Staphylococcus aureus vraB, Acetyl-CoA c-acetyltransferase

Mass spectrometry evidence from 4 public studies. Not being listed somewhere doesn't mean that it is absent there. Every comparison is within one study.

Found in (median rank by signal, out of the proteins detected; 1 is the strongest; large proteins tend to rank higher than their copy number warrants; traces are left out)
* cultured cells  rank 930 of 1400 (3 studies, 390 to 1300)

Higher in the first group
* Staphylococcus aureus USA300 Lac (JE2) cells | 6 µM L15 (5 h) vs DMSO | 1.9-fold (n=4)
* cells of Staphylococcus aureus USA300 LAC grown in TSB | 16 h vs 3 h of growth | 1.6-fold (n=4)